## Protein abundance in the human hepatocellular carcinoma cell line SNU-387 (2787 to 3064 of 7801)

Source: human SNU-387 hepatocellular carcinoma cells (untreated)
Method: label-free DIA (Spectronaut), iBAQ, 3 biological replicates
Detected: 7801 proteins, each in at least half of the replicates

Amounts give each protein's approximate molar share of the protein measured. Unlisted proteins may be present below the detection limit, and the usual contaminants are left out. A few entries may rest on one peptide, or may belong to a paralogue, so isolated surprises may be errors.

| Gene | Accession | Protein | Amount (ppm) |
| --- | --- | --- | --- |
| PUM1 | Q14671 | Pumilio homolog 1 | 16 |
| MSRB3 | Q8IXL7 | Methionine-R-sulfoxide reductase B3 | 16 |
| LYRM4 | Q9HD34 | LYR motif-containing protein 4 | 16 |
| NXF1 | Q9UBU9 | Nuclear RNA export factor 1 | 16 |
| RRP15 | Q9Y3B9 | RRP15-like protein | 16 |
| RAD18 | Q9NS91 | E3 ubiquitin-protein ligase RAD18 | 16 |
| TARS3 | A2RTX5 | Threonine--tRNA ligase 2, cytoplasmic | 16 |
| TUBGCP3 | Q96CW5 | Gamma-tubulin complex component 3 | 16 |
| ATP6V1C1 | P21283 | V-type proton ATPase subunit C 1 | 16 |
| HIBCH | Q6NVY1 | 3-hydroxyisobutyryl-CoA hydrolase, mitochondrial | 16 |
| MIEF1 | L0R8F8 | Mitochondrial ribosome and complex I assembly factor AltMIEF1 | 16 |
| CRABP2 | P29373 | Cellular retinoic acid-binding protein 2 | 16 |
| MRPL44 | Q9H9J2 | Large ribosomal subunit protein mL44 | 16 |
| DCTN6 | O00399 | Dynactin subunit 6 | 16 |
| AAMP | Q13685 | Angio-associated migratory cell protein | 16 |
| DCTD | P32321 | Deoxycytidylate deaminase | 16 |
| NTMT1 | Q9BV86 | N-terminal Xaa-Pro-Lys N-methyltransferase 1 | 16 |
| MORF4L2 | Q15014 | Mortality factor 4-like protein 2 | 16 |
| DCUN1D5 | Q9BTE7 | DCN1-like protein 5 | 16 |
| IFIT3 | O14879 | Interferon-induced protein with tetratricopeptide repeats 3 | 16 |
| NUDT19 | A8MXV4 | Acyl-coenzyme A diphosphatase NUDT19 | 16 |
| COA7 | Q96BR5 | Cytochrome c oxidase assembly factor 7 | 16 |
| IMUP | Q9GZP8 | Immortalization up-regulated protein | 16 |
| RAB11FIP5 | Q9BXF6 | Rab11 family-interacting protein 5 | 16 |
| TAP2 | Q03519 | Antigen peptide transporter 2 | 16 |
| NCSTN | Q92542 | Nicastrin | 16 |
| MRPL2 | Q5T653 | Large ribosomal subunit protein uL2m | 16 |
| ZNF622 | Q969S3 | Cytoplasmic 60S subunit biogenesis factor ZNF622 | 16 |
| GOLGA2 | Q08379 | Golgin subfamily A member 2 | 16 |
| MRPL1 | Q9BYD6 | Large ribosomal subunit protein uL1m | 16 |
| MAP4K4 | O95819 | Mitogen-activated protein kinase kinase kinase kinase 4 | 16 |
| RBM7 | Q9Y580 | RNA-binding protein 7 | 16 |
| COMMD10 | Q9Y6G5 | COMM domain-containing protein 10 | 16 |
| MTMR6 | Q9Y217 | Phosphatidylinositol-3,5-bisphosphate 3-phosphatase MTMR6 | 16 |
| TSC22D1 | Q15714 | TSC22 domain family protein 1 | 16 |
| SLX9 | Q9NSI2 | Ribosome biogenesis protein SLX9 homolog | 16 |
| LRRFIP2 | Q9Y608 | Leucine-rich repeat flightless-interacting protein 2 | 16 |
| MPP1 | Q00013 | 55 kDa erythrocyte membrane protein | 16 |
| EXOSC1 | Q9Y3B2 | Exosome complex component CSL4 | 16 |
| ZNF428 | Q96B54 | Zinc finger protein 428 | 16 |
| MRPS18B | Q9Y676 | Small ribosomal subunit protein mS40 | 16 |
| PRKCD | Q05655 | Protein kinase C delta type | 16 |
| MRPS9 | P82933 | Small ribosomal subunit protein uS9m | 16 |
| TBC1D9B | Q66K14 | TBC1 domain family member 9B | 15 |
| ADIRF | Q15847 | Adipogenesis regulatory factor | 15 |
| MXRA7 | P84157 | Matrix-remodeling-associated protein 7 | 15 |
| VRK1 | Q99986 | Serine/threonine-protein kinase VRK1 | 15 |
| EXOC2 | Q96KP1 | Exocyst complex component 2 | 15 |
| UBAP2 | Q5T6F2 | Ubiquitin-associated protein 2 | 15 |
| CSTF3 | Q12996 | Cleavage stimulation factor subunit 3 | 15 |
| ENOPH1 | Q9UHY7 | Enolase-phosphatase E1 | 15 |
| WRNIP1 | Q96S55 | ATPase WRNIP1 | 15 |
| GSK3B | P49841 | Glycogen synthase kinase-3 beta | 15 |
| PPP4R1 | Q8TF05 | Serine/threonine-protein phosphatase 4 regulatory subunit 1 | 15 |
| DNAJB2 | P25686 | DnaJ homolog subfamily B member 2 | 15 |
| SNX27 | Q96L92 | Sorting nexin-27 | 15 |
| GABPA | Q06546 | GA-binding protein alpha chain | 15 |
| PAAF1 | Q9BRP4 | Proteasomal ATPase-associated factor 1 | 15 |
| RRM1 | P23921 | Ribonucleoside-diphosphate reductase large subunit | 15 |
| CANT1 | Q8WVQ1 | Soluble calcium-activated nucleotidase 1 | 15 |
| SMIM20 | Q8N5G0 | Small integral membrane protein 20 | 15 |
| HACD2 | Q6Y1H2 | Very-long-chain (3R)-3-hydroxyacyl-CoA dehydratase 2 | 15 |
| MCMBP | Q9BTE3 | Mini-chromosome maintenance complex-binding protein | 15 |
| NEXN | Q0ZGT2 | Nexilin | 15 |
| PARVB | Q9HBI1 | Beta-parvin | 15 |
| GCLC | P48506 | Glutamate--cysteine ligase catalytic subunit | 15 |
| CNIH4 | Q9P003 | Protein cornichon homolog 4 | 15 |
| RRP12 | Q5JTH9 | RRP12-like protein | 15 |
| KCT2 | Q8NC54 | Keratinocyte-associated transmembrane protein 2 | 15 |
| EMC3 | Q9P0I2 | ER membrane protein complex subunit 3 | 15 |
| MCEE | Q96PE7 | Methylmalonyl-CoA epimerase, mitochondrial | 15 |
| CDC123 | O75794 | Translation initiation factor eIF2 assembly protein | 15 |
| RBFOX2 | O43251 | RNA binding protein fox-1 homolog 2 | 15 |
| P3H2 | Q8IVL5 | Prolyl 3-hydroxylase 2 | 15 |
| LSM12 | Q3MHD2 | Protein LSM12 | 15 |
| ZNF593 | O00488 | Zinc finger protein 593 | 15 |
| DDX39A | O00148 | ATP-dependent RNA helicase DDX39A | 15 |
| TSR1 | Q2NL82 | Pre-rRNA-processing protein TSR1 homolog | 15 |
| POGLUT3 | Q7Z4H8 | Protein O-glucosyltransferase 3 | 15 |
| HRAS | P01112 | GTPase HRas | 15 |
| AUP1 | Q9Y679 | Lipid droplet-regulating VLDL assembly factor AUP1 | 15 |
| RAB41 | Q5JT25 | Ras-related protein Rab-41 | 15 |
| POLR2I | P36954 | DNA-directed RNA polymerase II subunit RPB9 | 15 |
| WDR44 | Q5JSH3 | WD repeat-containing protein 44 | 15 |
| CUTC | Q9NTM9 | Copper homeostasis protein cutC homolog | 15 |
| ISY1 | Q9ULR0 | Pre-mRNA-splicing factor ISY1 homolog | 15 |
| ANXA13 | P27216 | Annexin A13 | 15 |
| TBRG4 | Q969Z0 | FAST kinase domain-containing protein 4 | 15 |
| SEC24B | O95487 | Protein transport protein Sec24B | 15 |
| BCAR1 | P56945 | Breast cancer anti-estrogen resistance protein 1 | 15 |
| MRPL21 | Q7Z2W9 | Large ribosomal subunit protein bL21m | 15 |
| NRP1 | O14786 | Neuropilin-1 | 15 |
| SUN1 | O94901 | SUN domain-containing protein 1 | 15 |
| IL18 | Q14116 | Interleukin-18 | 15 |
| STRN3 | Q13033 | Striatin-3 | 15 |
| SYNGR2 | O43760 | Synaptogyrin-2 | 15 |
| MT-ATP6 | P00846 | ATP synthase F(0) complex subunit a | 15 |
| PLGRKT | Q9HBL7 | Plasminogen receptor (KT) | 15 |
| TIMM10 | P62072 | Mitochondrial import inner membrane translocase subunit Tim10 | 15 |
| OVCA2 | Q8WZ82 | Esterase OVCA2 | 15 |
| ROBO1 | Q9Y6N7 | Roundabout homolog 1 | 15 |
| IPO4 | Q8TEX9 | Importin-4 | 15 |
| AP2A2 | O94973 | AP-2 complex subunit alpha-2 | 15 |
| SHPK | Q9UHJ6 | Sedoheptulokinase | 15 |
| TMF1 | P82094 | TATA element modulatory factor | 15 |
| SAP30BP | Q9UHR5 | SAP30-binding protein | 15 |
| GATAD2B | Q8WXI9 | Transcriptional repressor p66-beta | 15 |
| MRPS11 | P82912 | Small ribosomal subunit protein uS11m | 15 |
| PRCP | P42785 | Lysosomal Pro-X carboxypeptidase | 15 |
| MICAL1 | Q8TDZ2 | [F-actin]-monooxygenase MICAL1 | 15 |
| GHITM | Q9H3K2 | Growth hormone-inducible transmembrane protein | 15 |
| MRPL28 | Q13084 | Large ribosomal subunit protein bL28m | 15 |
| PDHX | O00330 | Pyruvate dehydrogenase protein X component, mitochondrial | 15 |
| SMARCB1 | Q12824 | SWI/SNF-related matrix-associated actin-dependent regulator of chromatin subfamily B member 1 | 15 |
| NT5DC3 | Q86UY8 | 5'-nucleotidase domain-containing protein 3 | 15 |
| PLPP3 | O14495 | Phospholipid phosphatase 3 | 15 |
| GLE1 | Q53GS7 | mRNA export factor GLE1 | 15 |
| GNAO1 | P09471 | Guanine nucleotide-binding protein G(o) subunit alpha | 15 |
| RTN3 | O95197 | Reticulon-3 | 15 |
| TMEM63A | O94886 | Mechanosensitive cation channel TMEM63A | 15 |
| ITPR3 | Q14573 | Inositol 1,4,5-trisphosphate-gated calcium channel ITPR3 | 15 |
| NCKAP1 | Q9Y2A7 | Nck-associated protein 1 | 15 |
| MAP7D3 | Q8IWC1 | MAP7 domain-containing protein 3 | 15 |
| CIAO2A | Q9H5X1 | Cytosolic iron-sulfur assembly component 2A | 15 |
| MBD2 | Q9UBB5 | Methyl-CpG-binding domain protein 2 | 15 |
| COG5 | Q9UP83 | Conserved oligomeric Golgi complex subunit 5 | 15 |
| PAM16 | Q9Y3D7 | Mitochondrial import inner membrane translocase subunit TIM16 | 15 |
| DDX50 | Q9BQ39 | ATP-dependent RNA helicase DDX50 | 15 |
| VASN | Q6EMK4 | Vasorin | 15 |
| TRADD | Q15628 | Tumor necrosis factor receptor type 1-associated DEATH domain protein | 15 |
| GMNN | O75496 | Geminin | 15 |
| PREB | Q9HCU5 | Guanine nucleotide-exchange factor SEC12 | 14 |
| RRP9 | O43818 | U3 small nucleolar RNA-interacting protein 2 | 14 |
| NPEPL1 | Q8NDH3 | Probable aminopeptidase NPEPL1 | 14 |
| THY1 | P04216 | Thy-1 membrane glycoprotein | 14 |
| BIN3 | Q9NQY0 | Bridging integrator 3 | 14 |
| NAT10 | Q9H0A0 | RNA cytidine acetyltransferase | 14 |
| TP53BP1 | Q12888 | TP53-binding protein 1 | 14 |
| CUL3 | Q13618 | Cullin-3 | 14 |
| GSDMD | P57764 | Gasdermin-D | 14 |
| GAPVD1 | Q14C86 | GTPase-activating protein and VPS9 domain-containing protein 1 | 14 |
| TMEM126A | Q9H061 | Transmembrane protein 126A | 14 |
| UBR4 | Q5T4S7 | E3 ubiquitin-protein ligase UBR4 | 14 |
| CDC34 | P49427 | Ubiquitin-conjugating enzyme E2 R1 | 14 |
| SZRD1 | Q7Z422 | SUZ RNA-binding domain-containing | 14 |
| COPRS | Q9NQ92 | Coordinator of PRMT5 and differentiation stimulator | 14 |
| PAF1 | Q8N7H5 | RNA polymerase II-associated factor 1 homolog | 14 |
| AP1S1 | P61966 | AP-1 complex subunit sigma-1A | 14 |
| RFTN1 | Q14699 | Raftlin | 14 |
| CPT2 | P23786 | Carnitine O-palmitoyltransferase 2, mitochondrial | 14 |
| KIFC1 | Q9BW19 | Kinesin-like protein KIFC1 | 14 |
| CEP170 | Q5SW79 | Centrosomal protein of 170 kDa | 14 |
| TMEM115 | Q12893 | Transmembrane protein 115 | 14 |
| ELOVL5 | Q9NYP7 | Very long chain fatty acid elongase 5 | 14 |
| GCA | P28676 | Grancalcin | 14 |
| SLC14A1 | Q13336 | Urea transporter 1 | 14 |
| HBS1L | Q9Y450 | HBS1-like protein | 14 |
| AGTRAP | Q6RW13 | Type-1 angiotensin II receptor-associated protein | 14 |
| SDF2L1 | Q9HCN8 | Stromal cell-derived factor 2-like protein 1 | 14 |
| NMRAL1 | Q9HBL8 | NmrA-like family domain-containing protein 1 | 14 |
| RAB4A | P20338 | Ras-related protein Rab-4A | 14 |
| RGS10 | O43665 | Regulator of G-protein signaling 10 | 14 |
| HAS1 | Q92839 | Hyaluronan synthase 1 | 14 |
| ENDOD1 | O94919 | Endonuclease domain-containing 1 protein | 14 |
| OGT | O15294 | UDP-N-acetylglucosamine--peptide N-acetylglucosaminyltransferase 110 kDa subunit | 14 |
| VCAN | P13611 | Versican core protein | 14 |
| COG1 | Q8WTW3 | Conserved oligomeric Golgi complex subunit 1 | 14 |
| HARS2 | P49590 | Histidine--tRNA ligase, mitochondrial | 14 |
| CYP1B1 | Q16678 | Cytochrome P450 1B1 | 14 |
| YIPF3 | Q9GZM5 | Protein YIPF3 | 14 |
| RTN4IP1 | Q8WWV3 | NAD(P)H oxidoreductase RTN4IP1, mitochondrial | 14 |
| SLC25A12 | O75746 | Electrogenic aspartate/glutamate antiporter SLC25A12, mitochondrial | 14 |
| TRPV2 | Q9Y5S1 | Transient receptor potential cation channel subfamily V member 2 | 14 |
| SKIC3 | Q6PGP7 | Superkiller complex protein 3 | 14 |
| DNASE2 | O00115 | Deoxyribonuclease-2-alpha | 14 |
| SEH1L | Q96EE3 | Nucleoporin SEH1 | 14 |
| ILVBL | A1L0T0 | 2-hydroxyacyl-CoA lyase 2 | 14 |
| YIPF6 | Q96EC8 | Protein YIPF6 | 14 |
| LCMT1 | Q9UIC8 | Leucine carboxyl methyltransferase 1 | 14 |
| ERGIC3 | Q9Y282 | Endoplasmic reticulum-Golgi intermediate compartment protein 3 | 14 |
| CMTR1 | Q8N1G2 | Cap-specific mRNA (nucleoside-2'-O-)-methyltransferase 1 | 14 |
| SORBS3 | O60504 | Vinexin | 14 |
| CASK | O14936 | Peripheral plasma membrane protein CASK | 14 |
| ASF1B | Q9NVP2 | Histone chaperone ASF1B | 14 |
| GAA | P10253 | Lysosomal alpha-glucosidase | 14 |
| NOP53 | Q9NZM5 | Ribosome biogenesis protein NOP53 | 14 |
| PAXBP1 | Q9Y5B6 | PAX3- and PAX7-binding protein 1 | 14 |
| CNBP | P62633 | CCHC-type zinc finger nucleic acid binding protein | 14 |
| WWTR1 | Q9GZV5 | WW domain-containing transcription regulator protein 1 | 14 |
| PLCB3 | Q01970 | 1-phosphatidylinositol 4,5-bisphosphate phosphodiesterase beta-3 | 14 |
| CDKN2C | P42773 | Cyclin-dependent kinase 4 inhibitor C | 14 |
| TUFT1 | Q9NNX1 | Tuftelin | 14 |
| ALG5 | Q9Y673 | Dolichyl-phosphate beta-glucosyltransferase | 14 |
| GRWD1 | Q9BQ67 | Glutamate-rich WD repeat-containing protein 1 | 14 |
| CTTNBP2NL | Q9P2B4 | CTTNBP2 N-terminal-like protein | 14 |
| AARSD1 | Q9BTE6 | Alanyl-tRNA editing protein Aarsd1 | 14 |
| PDPR | Q8NCN5 | Pyruvate dehydrogenase phosphatase regulatory subunit, mitochondrial | 14 |
| GM2A | P17900 | Ganglioside GM2 activator | 14 |
| GALNT10 | Q86SR1 | Polypeptide N-acetylgalactosaminyltransferase 10 | 14 |
| MYLK | Q15746 | Myosin light chain kinase, smooth muscle | 14 |
| CCND1 | P24385 | G1/S-specific cyclin-D1 | 14 |
| ARL6IP4 | Q66PJ3 | ADP-ribosylation factor-like protein 6-interacting protein 4 | 14 |
| RUSF1 | Q96GQ5 | RUS family member 1 | 14 |
| PRKACB | P22694 | cAMP-dependent protein kinase catalytic subunit beta | 14 |
| PPP2R5E | Q16537 | Serine/threonine-protein phosphatase 2A 56 kDa regulatory subunit epsilon isoform | 14 |
| PSME3IP1 | Q9GZU8 | PSME3-interacting protein | 14 |
| TBL3 | Q12788 | Transducin beta-like protein 3 | 14 |
| TMBIM6 | P55061 | Bax inhibitor 1 | 13 |
| OSGEP | Q9NPF4 | tRNA N6-adenosine threonylcarbamoyltransferase | 13 |
| ANKFY1 | Q9P2R3 | Rabankyrin-5 | 13 |
| SRR | Q9GZT4 | Serine racemase | 13 |
| MAN1A1 | P33908 | Mannosyl-oligosaccharide 1,2-alpha-mannosidase IA | 13 |
| PUS7 | Q96PZ0 | Pseudouridylate synthase 7 homolog | 13 |
| VPS36 | Q86VN1 | Vacuolar protein-sorting-associated protein 36 | 13 |
| JAK1 | P23458 | Tyrosine-protein kinase JAK1 | 13 |
| PHAX | Q9H814 | Phosphorylated adapter RNA export protein | 13 |
| TGFB1 | P01137 | Transforming growth factor beta-1 proprotein | 13 |
| DST | Q03001 | Dystonin | 13 |
| KIAA1143 | Q96AT1 | Uncharacterized protein KIAA1143 | 13 |
| PKP1 | Q13835 | Plakophilin-1 | 13 |
| BID | P55957 | BH3-interacting domain death agonist | 13 |
| MAIP1 | Q8WWC4 | m-AAA protease-interacting protein 1, mitochondrial | 13 |
| ZCCHC8 | Q6NZY4 | Zinc finger CCHC domain-containing protein 8 | 13 |
| GPN1 | Q9HCN4 | GPN-loop GTPase 1 | 13 |
| ABR | Q12979 | Active breakpoint cluster region-related protein | 13 |
| RGPD8 | O14715 | RANBP2-like and GRIP domain-containing protein 8 | 13 |
| CDC23 | Q9UJX2 | Cell division cycle protein 23 homolog | 13 |
| MAP1S | Q66K74 | Microtubule-associated protein 1S | 13 |
| SPDL1 | Q96EA4 | Protein Spindly | 13 |
| MRPS24 | Q96EL2 | Small ribosomal subunit protein uS3m | 13 |
| ALKBH5 | Q6P6C2 | RNA demethylase ALKBH5 | 13 |
| SCRN3 | Q0VDG4 | Secernin-3 | 13 |
| AAK1 | Q2M2I8 | AP2-associated protein kinase 1 | 13 |
| LZTFL1 | Q9NQ48 | Leucine zipper transcription factor-like protein 1 | 13 |
| DPY19L1 | Q2PZI1 | Protein C-mannosyl-transferase DPY19L1 | 13 |
| RPRD1A | Q96P16 | Regulation of nuclear pre-mRNA domain-containing protein 1A | 13 |
| THEM6 | Q8WUY1 | Protein THEM6 | 13 |
| GATC | O43716 | Glutamyl-tRNA(Gln) amidotransferase subunit C, mitochondrial | 13 |
| BCAP29 | Q9UHQ4 | B-cell receptor-associated protein 29 | 13 |
| AHR | P35869 | Aryl hydrocarbon receptor | 13 |
| CASP3 | P42574 | Caspase-3 | 13 |
| TMEM160 | Q9NX00 | Transmembrane protein 160 | 13 |
| ALDH1A2 | O94788 | Retinal dehydrogenase 2 | 13 |
| MMUT | P22033 | Methylmalonyl-CoA mutase, mitochondrial | 13 |
| C1D | Q13901 | Nuclear nucleic acid-binding protein C1D | 13 |
| TIGAR | Q9NQ88 | Fructose-2,6-bisphosphatase TIGAR | 13 |
| NUP50 | Q9UKX7 | Nuclear pore complex protein Nup50 | 13 |
| GATAD2A | Q86YP4 | Transcriptional repressor p66-alpha | 13 |
| JMJD6 | Q6NYC1 | Bifunctional arginine demethylase and lysyl-hydroxylase JMJD6 | 13 |
| GSKIP | Q9P0R6 | GSK3B-interacting protein | 13 |
| HOMER3 | Q9NSC5 | Homer protein homolog 3 | 13 |
| LMO7 | Q8WWI1 | LIM domain only protein 7 | 13 |
| TMEM97 | Q5BJF2 | Sigma intracellular receptor 2 | 13 |
| INPP1 | P49441 | Inositol polyphosphate 1-phosphatase | 13 |
| CD99 | P14209 | CD99 antigen | 13 |
| RPS19BP1 | Q86WX3 | Active regulator of SIRT1 | 13 |
| TGFB2 | P61812 | Transforming growth factor beta-2 proprotein | 13 |
| SEC23B | Q15437 | Protein transport protein Sec23B | 13 |
| GEMIN6 | Q8WXD5 | Gem-associated protein 6 | 13 |
| NACC1 | Q96RE7 | Nucleus accumbens-associated protein 1 | 13 |
| MYD88 | Q99836 | Myeloid differentiation primary response protein MyD88 | 13 |
| COA6 | Q5JTJ3 | Cytochrome c oxidase assembly factor 6 homolog | 13 |
| CLIP2 | Q9UDT6 | CAP-Gly domain-containing linker protein 2 | 13 |
| MEMO1 | Q9Y316 | Protein MEMO1 | 13 |
| MECP2 | P51608 | Methyl-CpG-binding protein 2 | 13 |
| TBC1D13 | Q9NVG8 | TBC1 domain family member 13 | 13 |
| DCUN1D1 | Q96GG9 | DCN1-like protein 1 | 13 |
| GPAA1 | O43292 | GPI-anchor transamidase component GPAA1 | 13 |
| MCU | Q8NE86 | Calcium uniporter protein, mitochondrial | 13 |
| ABCD1 | P33897 | ATP-binding cassette sub-family D member 1 | 13 |
| CCDC166 | P0CW27 | Coiled-coil domain-containing protein 166 | 13 |
| FAM114A2 | Q9NRY5 | Protein FAM114A2 | 13 |
| DSCR9 | P59020 | Down syndrome critical region protein 9 | 13 |
| IGFBP7 | Q16270 | Insulin-like growth factor-binding protein 7 | 13 |
| MRPL27 | Q9P0M9 | Large ribosomal subunit protein bL27m | 13 |
| TNFAIP2 | Q03169 | Tumor necrosis factor alpha-induced protein 2 | 13 |
| PEX19 | P40855 | Peroxisomal biogenesis factor 19 | 13 |
| ELP3 | Q9H9T3 | Elongator complex protein 3 | 13 |